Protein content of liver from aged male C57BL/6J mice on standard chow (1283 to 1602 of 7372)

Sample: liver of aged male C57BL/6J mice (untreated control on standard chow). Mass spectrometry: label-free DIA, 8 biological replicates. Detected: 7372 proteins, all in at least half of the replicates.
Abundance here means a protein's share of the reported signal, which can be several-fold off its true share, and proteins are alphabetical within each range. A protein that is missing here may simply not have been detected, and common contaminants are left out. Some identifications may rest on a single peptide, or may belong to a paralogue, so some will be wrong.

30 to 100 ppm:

Abca6
Abcb9
Abcc2
Abce1
Abhd11
Acot4
Acp5
Acp6
Actr1a
Acy1
Adss2
Aimp1
Aimp2
Ambp
Anpep
Aox1
Aox2
Ap2a1/Ap2a2
Ap2s1
Apmap
Apoc1
Apoh
Apool
Aqp1
Aqp9
Arl6ip1
Arl8a/Arl8b
Arpc1b
As3mt
Asgr2
Atad1
Atg3
Atl3
Atp6v0d1
Bag3
Bgn
Blvra
Btf3
Btf3l4
Bzw1
Calu
Capns1
Caprin1
Cars1
Cast
Ccdc47
Cdipt
Cdv3
Cenpv
Ces2c
Ciao3
Cisd2
Ckb
Ckm
Clic1
Clip2
Clu
Cmas
Cobll1
Col6a1
Cope
Copg2/Copg1
Cops4
Coro1a
Coro1b
Coro1c
Coro7
Cotl1
Cpne2/Cpne3/Cpne8
Cse1l
Ctnna1
Ctnnd1
Ctsa
Ctsl
Ctss
Dbnl
Dcn
Dctn2
Ddb1
Ddrgk1
Ddx1
Dera
Dhrs11
Dhx9
Dpp7
Dpysl2
Eif1a/Eif1ax
Eif2b4
Eif2s2
Eif3i
Eif3j1/Eif3j2
Eif4e
Eif5
Eloc
Emc2
Enpep
Epb41/Epb41l1
Erap1
Eva1a
Fads1
Fam136a
Fbl/Fbll1
Fcgr2
Fdxr
Fkbp3
Gale
Galt
Gart
Gcsh
Gfer
Gfm1
Gfus
Ggcx
Gjb1
Glb1
Gmppb
Gmps
Gna11
Gna12/Gna13
Gne
Gorasp2
Gpd1l
Gphn
Gsdmd
Gsn
Gspt1
H2-K1
H2-Q10/H2-D1
H2bc14/H2bc18
Hars1/Hars2
Has1
Helz2
Hnrnpa1
Hnrnph2
Hnrnpul2
Hp1bp3
Hpgd
Hsd3b1
Hspb8
Hspg2
Iars1
Ifitm2/Ifitm3
Irgm1
Isg15
Itgb1
Itih2
Itpa
Itpr3
Jchain
Kars1
Krtcap2
L2hgdh
Lars1
Lima1
Lmf1
Lonp2
Lrp1
Magoh/Magohb
Man1a1
Man2a1
Manf
Map2k1/Map2k2
Map4
Marcks
Mars1
Matr3
Mbl2
Mgll
Mpdu1
Mrc1
Mrpl12
Mrrf
Msmo1
Mtfp1
Mtnd1
Mug2
Myg1
Myh3/Myh8/Myh4/…
Myh7
Myl11
Myo1b
Nans
Ncln
Ndufaf2
Ndufs5
Nfu1
Nme3
Nmt1
Nnmt
Nomo1
Nop58
Nucb1
Nucks1
Nudc
Nudt12
Osbp
Oxsm
Pafah1b1
Pcbd2
Pdcd6ip
Pdhx
Pdxk
Pemt
Pex11a
Pgrmc2
Phpt1
Picalm
Pla2g12b
Plin3
Ppcs
Ppid
Ppp1ca
Prelp
Prps1
Prps2/Prps1
Prpsap1
Psmb8
Psmc6
Psmd4
Psmd6
Ptbp3
Puf60
Purb
Q8WUR0 (Protein C19orf12 homolog)
Q9CYS6 (Uncharacterized protein C2orf72 homolog)
Qars1
Rab10
Rab5b
Ranbp1
Ranbp3
Rbm39
Rbmxl1/Rbmx
Rbp4
Rdh13
Rmdn2
Romo1
Rpl37
Rpl39
Rsu1
Rtn3
Rtn4
Sacm1l
Samhd1
Sarnp
Sars1
Scamp3
Scarb2
Sdc1
Sdhd
Sec13
Sec23b
Sec63
Selenoo
Septin7
Sf1
Sf3b1
Sf3b3
Sgk2
Slc16a1
Slc22a27
Slc25a42
Slc29a1
Slc38a5
Slc67a1
Slirp
Smc1a
Snrnp70
Snrpg
Sntb1
Snu13
Snx2/Snx1
Snx5
Soat2
Sorbs2
Sptbn1
Srm
Srp68
Srprb
Ssbp1
Stat1
Steap4
Stoml2
Strap
Sts
Stt3b
Sub1
Tardbp
Tars3/Tars1
Tbcel
Tdo2
Tfam
Thnsl2
Timm23
Timm44
Timm50
Timm8a1
Tmed4
Tmed5
Tmem258
Tmem33
Tmpo
Tomm22
Tomm40
Tomm70
Tra2b
Trpm7
Tubb3
Twf1
Txndc17
Ube2i
Ubxn1
Uchl3
Ufl1
Uso1
Usp10
Usp14
Vma21
Vps35
Vwa5a
Yars1